**Rattus norvegicus Ccs (Copper chaperone for superoxide dismutase)**

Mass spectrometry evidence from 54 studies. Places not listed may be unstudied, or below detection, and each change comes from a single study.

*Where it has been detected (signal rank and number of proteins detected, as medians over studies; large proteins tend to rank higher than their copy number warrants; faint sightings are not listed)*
  spermatids; #480 of 4200 (1 study)
  spermatocytes; #520 of 4300 (1 study)
  medial amygdala; #600 of 4500 (1 study)
  cultured neuronal cells; #1300 of 6300 (1 study)
  PC12 cells; #1100 of 3600 (3 studies, 600 to 1500)
  NR8383 cells; #1600 of 6000 (1 study)
  C6 cells; #780 of 1300 (1 study)
  testis; #1200 of 3000 (4 studies, 950 to 1800)
  INS-1E cells; #2100 of 10000 (1 study)
  INS-1 cells; #1500 of 5000 (1 study)
  spleen; #1100 of 2600 (1 study)
  INS-1 832/13 cells; #1300 of 3200 (1 study)
  liver; #1400 of 3500 (9 studies, middle half 1200 to 1700)
  kidney; #1700 of 5100 (5 studies, 1500 to 2600)
  Sertoli cells; #1700 of 4400 (1 study)
  kidney tubules; #2200 of 5900 (1 study)
  lung; #2100 of 5100 (3 studies, 1600 to 4900)
  bone marrow mesenchymal stromal cells; #2500 of 7300 (1 study)
  oligodendrocyte precursor cells; #1800 of 3400 (1 study)
  glomerulus; #2500 of 6200 (1 study)
  trigeminal ganglion; #2300 of 4800 (1 study)
  medial prefrontal cortex; #2200 of 4500 (1 study)
  cardiomyocytes; #2300 of 4700 (2 studies, 2000 to 2600)
  brain; #2500 of 5500 (2 studies, 1900 to 3100)
  heart left ventricle; #2100 of 3600 (2 studies, 2000 to 2200)
  spinal cord; #2500 of 4900 (3 studies, 2100 to 3500)
  heart; #2500 of 4500 (6 studies, 1400 to 3200)
  prostate; #2300 of 3900 (1 study)
  skeletal muscle; #2300 of 3400 (1 study)
  left atrium; #3000 of 5600 (1 study)
  lateral septum; #2500 of 3800 (1 study)
  frontal cortex; #2800 of 4800 (1 study)
  hippocampus; #3000 of 5600 (5 studies, 1700 to 3800)
  primitive heart tube; #3400 of 7100 (1 study)
  right atrium; #3100 of 5700 (1 study)
  left ventricle; #3100 of 5400 (1 study)
  heart primordium; #3600 of 7200 (1 study)
  neurointermediate lobe of pituitary; #3600 of 7000 (1 study)
  right ventricle; #3200 of 5300 (1 study)
  cortical neurons; #3200 of 4700 (1 study)

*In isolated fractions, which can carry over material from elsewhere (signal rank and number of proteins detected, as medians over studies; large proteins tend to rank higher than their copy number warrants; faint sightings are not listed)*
  INS-1E cells, cytoplasm; #920 of 6800 (1 study)

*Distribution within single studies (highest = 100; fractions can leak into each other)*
  testis 100, kidney 38, lung 34, skeletal muscle 27
  fractions of INS-1E cells: cytoplasm 100, whole 29, membranes 4, nucleus 2

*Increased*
  3 days of differentiation vs undifferentiated myoblasts — membrane-enriched fraction of rat L6 myoblast cell line differentiated into myotubes — 1.5× (n=3)
  7-day myotubes vs undifferentiated myoblasts — membrane-enriched fraction of rat L6 myoblast cell line differentiated into myotubes — 1.9× (n=3)
  pregnancy (day 18 of gestation) vs non-pregnant — liver of adult female Wistar rats — 1.8× (n=7)
  Torin1 vs untreated, Fam134a knockout — rat RCS chondrosarcoma cells — 1.7× (n=4)

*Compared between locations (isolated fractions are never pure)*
  cytoplasm vs total lysate — Rattus norvegicus INS-1E cells — 2.6× higher (n=3)
  membrane fraction vs total lysate — Rattus norvegicus INS-1E cells — 9.4× lower (n=3)
  nucleus vs total lysate — Rattus norvegicus INS-1E cells — 18× lower (n=3)
  liver vs brain — Rattus norvegicus — 2.2× higher (n=8, technical repeats)
  testis vs kidney — Rattus norvegicus — 2.7× higher (n=4)

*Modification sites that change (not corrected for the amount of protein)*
  S267 phosphorylation (Q9JK72): DNP vs untreated — differentiated rat L6 myotubes — 3.8× higher (n=4)
  S267 phosphorylation (Q9JK72): thapsigargin vs untreated — differentiated rat L6 myotubes — 1.8× higher (n=4)
  S267 phosphorylation (Q9JK72): TPA vs untreated — differentiated rat L6 myotubes — 2.6× higher (n=3)
  S267 phosphorylation (Q9JK72): hyperosmotic stress vs untreated — differentiated rat L6 myotubes — 11× higher (n=3)